Proximity interactome of TurboID-tagged PML versus TurboID alone in human U2OS cells

PML is the scaffold protein of PML nuclear bodies, nuclear structures that gather SUMO-modified and SUMO-binding proteins. U2OS cells stably expressing PML isoform IVa fused to the promiscuous biotin ligase TurboID were given biotin for 2 h, so that proteins within about 10 nm of PML became biotinylated. These were captured on streptavidin and compared with pull-downs from cells expressing TurboID alone, which marks background labelling.

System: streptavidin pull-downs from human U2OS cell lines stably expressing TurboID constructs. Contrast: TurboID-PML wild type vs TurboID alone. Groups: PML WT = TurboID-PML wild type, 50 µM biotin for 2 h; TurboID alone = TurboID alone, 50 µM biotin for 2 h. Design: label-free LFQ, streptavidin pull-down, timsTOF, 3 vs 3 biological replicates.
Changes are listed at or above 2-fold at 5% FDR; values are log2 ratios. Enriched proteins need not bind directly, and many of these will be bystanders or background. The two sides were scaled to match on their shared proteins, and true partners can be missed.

Of 445 proteins tested, 177 were enriched.

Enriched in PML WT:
• YEATS2 YEATS domain-containing protein 2	+8.2, 3/3 agree
• ZNF609 Zinc finger protein 609	+7.1, 3/3 agree
• SUMO2 Small ubiquitin-related modifier 2	+5.7, 3/3 agree
• GPKOW G-patch domain and KOW motifs-containing protein	+4.9, 3/3 agree
• RBM12 RNA-binding protein 12	+4.5, 3/3 agree
• PAPOLG Poly(A) polymerase gamma	+4.4, 3/3 agree
• CCNT1 Cyclin-T1	+4.3, 3/3 agree
• NOSIP Nitric oxide synthase-interacting protein	+4.1, 3/3 agree
• TRIM33 E3 ubiquitin-protein ligase TRIM33	+4.1, 3/3 agree
• TPX2 Targeting protein for Xklp2	+3.4, 3/3 agree
• SNW1 SNW domain-containing protein 1	+3.4, 3/3 agree
• MCM10 Protein MCM10 homolog	+3.4, 3/3 agree
• ANLN Anillin	+3.3, 3/3 agree
• USP7 Ubiquitin carboxyl-terminal hydrolase 7	+3.3, 3/3 agree
• ZC3H11A Zinc finger CCCH domain-containing protein 11A	+3.2, 3/3 agree
• ZNF281 Zinc finger protein 281	+3.1, 3/3 agree
• GTF2F2 General transcription factor IIF subunit 2	+3.1, 3/3 agree
• PRPF4 U4/U6 small nuclear ribonucleoprotein Prp4	+2.9, 3/3 agree
• SP2 Transcription factor Sp2	+2.8, 3/3 agree
• SART1 U4/U6.U5 tri-snRNP-associated protein 1	+2.8, 3/3 agree
• RECQL ATP-dependent DNA helicase Q1	+2.8, 3/3 agree
• MGA MAX gene-associated protein	+2.7, 3/3 agree
• RNMT mRNA cap guanine-N(7) methyltransferase	+2.6, 3/3 agree
• HCFC1 Host cell factor 1	+2.6, 3/3 agree
• STAT3 Signal transducer and activator of transcription 3	+2.5, 3/3 agree
• PHF21A PHD finger protein 21A	+2.4, 3/3 agree
• CDK7 Cyclin-dependent kinase 7	+2.3, 3/3 agree
• NELFE Negative elongation factor E	+2.2, 3/3 agree
• WBP11 WW domain-binding protein 11	+2.2, 3/3 agree
• QSER1 Glutamine and serine-rich protein 1	+2.2, 3/3 agree
• PCNP PEST proteolytic signal-containing nuclear protein	+2.2, 3/3 agree
• TAF6 Transcription initiation factor TFIID subunit 6	+2.2, 3/3 agree
• KLF10 Krueppel-like factor 10	+2.2, 3/3 agree
• FOXK1 Forkhead box protein K1	+2.0, 3/3 agree
• PCCA Propionyl-CoA carboxylase alpha chain, mitochondrial	+1.9, 3/3 agree
• NAB1 NGFI-A-binding protein 1	+1.9, 3/3 agree
• PSME3IP1 PSME3-interacting protein	+1.9, 3/3 agree
• HNRNPM Heterogeneous nuclear ribonucleoprotein M	+1.8, 3/3 agree
• IFI16 Gamma-interferon-inducible protein 16	+1.8, 3/3 agree
• RPA1 Replication protein A 70 kDa DNA-binding subunit	+1.8, 3/3 agree
• PMS1 PMS1 protein homolog 1	+1.7, 3/3 agree
• DHX15 ATP-dependent RNA helicase DHX15	+1.7, 3/3 agree
• TCF12 Transcription factor 12	+1.7, 3/3 agree
• MEF2D Myocyte-specific enhancer factor 2D	+1.7, 3/3 agree
• PRCC Proline-rich protein PRCC	+1.7, 3/3 agree
• NUP50 Nuclear pore complex protein Nup50	+1.7, 3/3 agree
• UBA52/RPS27A/UBB/… Ubiquitin-ribosomal protein eL40 fusion protein	+1.7, 3/3 agree
• WDR70 WD repeat-containing protein 70	+1.6, 3/3 agree
• GTF2E1 General transcription factor IIE subunit 1	+1.6, 3/3 agree
• PSME3 Proteasome activator complex subunit 3	+1.5, 3/3 agree
• XAB2 Pre-mRNA-splicing factor SYF1	+1.5, 3/3 agree
• PPP4R3B Serine/threonine-protein phosphatase 4 regulatory subunit 3B	+1.4, 3/3 agree
• EXOSC9 Exosome complex component RRP45	+1.4, 3/3 agree
• NUFIP2 FMR1-interacting protein NUFIP2	+1.4, 3/3 agree
• NONO Non-POU domain-containing octamer-binding protein	+1.3, 3/3 agree
• SART3 Spliceosome associated factor 3, U4/U6 recycling protein	+1.3, 3/3 agree
• CACUL1 CDK2-associated and cullin domain-containing protein 1	+1.3, 3/3 agree
• JUNB Transcription factor JunB	+1.2, 3/3 agree
• RANBP2 E3 SUMO-protein ligase RanBP2	+1.2, 3/3 agree
• HSPA8 Heat shock cognate 71 kDa protein	+1.2, 3/3 agree
• ILKAP Integrin-linked kinase-associated serine/threonine phosphatase 2C	+1.1, 3/3 agree
• HNRNPK Heterogeneous nuclear ribonucleoprotein K	+1.1, 3/3 agree
• HNRNPA1/HNRNPA1L2 Heterogeneous nuclear ribonucleoprotein A1	+1.1, 3/3 agree
• FAM50A Protein FAM50A	+1.0, 3/3 agree
• SYMPK Symplekin	+1.0, 3/3 agree

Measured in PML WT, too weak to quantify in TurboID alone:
• SUMO1 Small ubiquitin-related modifier 1	3/3 replicates
• BLM RecQ-like DNA helicase BLM	3/3 replicates
• PML Protein PML	3/3 replicates
• SETX Probable helicase senataxin	3/3 replicates
• RMI1 RecQ-mediated genome instability protein 1	3/3 replicates
• SENP6 Sentrin-specific protease 6	3/3 replicates
• ZMYM1 Zinc finger MYM-type protein 1	3/3 replicates
• DAXX Death domain-associated protein 6	3/3 replicates
• SLX4 Structure-specific endonuclease subunit SLX4	3/3 replicates
• PIAS1 E3 SUMO-protein ligase PIAS1	3/3 replicates
• SIMC1 SUMO-interacting motif-containing protein 1	3/3 replicates
• RAD54L2 Helicase ARIP4	3/3 replicates
• ZNF280B Zinc finger protein 280B	3/3 replicates
• ZBTB33 Transcriptional regulator Kaiso	3/3 replicates
• UBN1 Ubinuclein-1	3/3 replicates
• TLK2 Serine/threonine-protein kinase tousled-like 2	3/3 replicates
• EP400 E1A-binding protein p400	3/3 replicates
• NNMT Nicotinamide N-methyltransferase	3/3 replicates
• SUMO3/SUMO4 Small ubiquitin-related modifier 3	3/3 replicates
• ZNF608 Zinc finger protein 608	3/3 replicates
• PIAS3 E3 SUMO-protein ligase PIAS3	3/3 replicates
• SBNO1 Protein strawberry notch homolog 1	3/3 replicates
• ESS2 Splicing factor ESS-2 homolog	3/3 replicates
• MED1 Mediator of RNA polymerase II transcription subunit 1	3/3 replicates
• SLX4IP Protein SLX4IP	3/3 replicates
• KIF18A Kinesin-like protein KIF18A	3/3 replicates
• MED15 Mediator of RNA polymerase II transcription subunit 15	3/3 replicates
• KDM3B Lysine-specific demethylase 3B	3/3 replicates
• LIN54 Protein lin-54 homolog	3/3 replicates
• UBN2 Ubinuclein-2	3/3 replicates
• TAF9 Transcription initiation factor TFIID subunit 9	3/3 replicates
• CHD8 Chromodomain-helicase-DNA-binding protein 8	3/3 replicates
• NBN Nibrin	3/3 replicates
• ERCC3 General transcription and DNA repair factor IIH helicase/translocase subunit XPB	3/3 replicates
• PIAS4 E3 SUMO-protein ligase PIAS4	3/3 replicates
• RTF2 Replication termination factor 2	3/3 replicates
• CWF19L2 CWF19-like protein 2	3/3 replicates
• TRIM24 Transcription intermediary factor 1-alpha	3/3 replicates
• PHF3 PHD finger protein 3	3/3 replicates
• ZZZ3 ZZ-type zinc finger-containing protein 3	3/3 replicates
• GTF3C4 General transcription factor 3C polypeptide 4	3/3 replicates
• BCOR BCL-6 corepressor	3/3 replicates
• POLK DNA polymerase kappa	3/3 replicates
• MMTAG2 Multiple myeloma tumor-associated protein 2	3/3 replicates
• SP100 Nuclear autoantigen Sp-100	3/3 replicates
• SLF2 SMC5-SMC6 complex localization factor protein 2	3/3 replicates
• UIMC1 BRCA1-A complex subunit RAP80	3/3 replicates
• RNF169 E3 ubiquitin-protein ligase RNF169	3/3 replicates
• STEEP1 STING ER exit protein	3/3 replicates
• ACACA Acetyl-CoA carboxylase 1	3/3 replicates
• PPP1R10 Serine/threonine-protein phosphatase 1 regulatory subunit 10	3/3 replicates
• PRPF18 Pre-mRNA-splicing factor 18	3/3 replicates
• RBM22 Pre-mRNA-splicing factor RBM22	3/3 replicates
• ZNF106 Zinc finger protein 106	3/3 replicates
• GTF2B Transcription initiation factor IIB	3/3 replicates
• MED26 Mediator of RNA polymerase II transcription subunit 26	3/3 replicates
• FOXM1 Forkhead box protein M1	3/3 replicates
• POLD3 DNA polymerase delta subunit 3	3/3 replicates
• DDX42 ATP-dependent RNA helicase DDX42	3/3 replicates
• CDC5L Cell division cycle 5-like protein	3/3 replicates
• SMCHD1 Structural maintenance of chromosomes flexible hinge domain-containing protein 1	3/3 replicates
• CBX4 E3 SUMO-protein ligase CBX4	3/3 replicates
• SUPT20H Transcription factor SPT20 homolog	3/3 replicates
• MAMLD1 Mastermind-like domain-containing protein 1	3/3 replicates
• CMTR1 Cap-specific mRNA (nucleoside-2'-O-)-methyltransferase 1	3/3 replicates
• PARP1 Poly [ADP-ribose] polymerase 1	3/3 replicates
• ZMYM5 Zinc finger MYM-type protein 5	3/3 replicates
• TBX3 T-box transcription factor TBX3	3/3 replicates
• NCOA2 Nuclear receptor coactivator 2	3/3 replicates
• ZNF280A Zinc finger protein 280A	3/3 replicates
• QRICH1 Transcriptional regulator QRICH1	3/3 replicates
• HSF1 Heat shock factor protein 1	3/3 replicates
• ZNF207 BUB3-interacting and GLEBS motif-containing protein ZNF207	3/3 replicates
• KANSL3 KAT8 regulatory NSL complex subunit 3	3/3 replicates
• ATXN7 Ataxin-7	3/3 replicates
• NR2C2 Nuclear receptor subfamily 2 group C member 2	3/3 replicates
• CREBBP CREB-binding protein	3/3 replicates
• ICE2 Little elongation complex subunit 2	3/3 replicates
• RNF20 E3 ubiquitin-protein ligase BRE1A	3/3 replicates
• GTF2E2 Transcription initiation factor IIE subunit beta	3/3 replicates
• FUBP1 Far upstream element-binding protein 1	3/3 replicates
• NR2C1 Nuclear receptor subfamily 2 group C member 1	3/3 replicates
• ZHX2 Zinc fingers and homeoboxes protein 2	3/3 replicates
• HDX Highly divergent homeobox	3/3 replicates
• LIG3 DNA ligase 3	3/3 replicates
• SUGP1 SURP and G-patch domain-containing protein 1	3/3 replicates
• DNAJC17 DnaJ homolog subfamily C member 17	3/3 replicates
• ZNHIT6 Box C/D snoRNA protein 1	3/3 replicates
• GLO1 Lactoylglutathione lyase	3/3 replicates
• CCZ1/CCZ1B Vacuolar fusion protein CCZ1 homolog	3/3 replicates
• PDS5A Sister chromatid cohesion protein PDS5 homolog A	3/3 replicates
• NFRKB Nuclear factor related to kappa-B-binding protein	3/3 replicates
• BBX HMG box transcription factor BBX	3/3 replicates
• ATF7IP Activating transcription factor 7-interacting protein 1	3/3 replicates
• ELF2 ETS-related transcription factor Elf-2	3/3 replicates
• TCERG1 Transcription elongation regulator 1	3/3 replicates
• BHLHE40 Class E basic helix-loop-helix protein 40	3/3 replicates
• HIRA Protein HIRA	3/3 replicates
• BRCA1 Breast cancer type 1 susceptibility protein	3/3 replicates
• LZIC Protein LZIC	3/3 replicates
• KDM3A Lysine-specific demethylase 3A	3/3 replicates
• MED8 Mediator of RNA polymerase II transcription subunit 8	3/3 replicates
• SENP5 Sentrin-specific protease 5	3/3 replicates
• L3MBTL3 Lethal(3)malignant brain tumor-like protein 3	3/3 replicates
• PPWD1 Peptidylprolyl isomerase domain and WD repeat-containing protein 1	3/3 replicates
• AHDC1 Transcription factor Gibbin	3/3 replicates
• EYA3 Protein phosphatase EYA3	3/3 replicates
• ZMYM2 Zinc finger MYM-type protein 2	3/3 replicates
• SDE2 Splicing regulator SDE2	3/3 replicates
• PPIL4 Peptidyl-prolyl cis-trans isomerase-like 4	3/3 replicates
• DHX16 Pre-mRNA-splicing factor ATP-dependent RNA helicase DHX16	3/3 replicates
• PCBP4 Poly(rC)-binding protein 4	3/3 replicates

Many of the most enriched proteins belong to the SUMO system (SUMO1, SUMO2, the E3 ligase PIAS1, the protease SENP6 and SIMC1), alongside the established nuclear body partner DAXX and the BLM–RMI1 helicase complex. U2OS cells also express endogenous PML, so the detected PML may come partly from the native protein as well as the bait.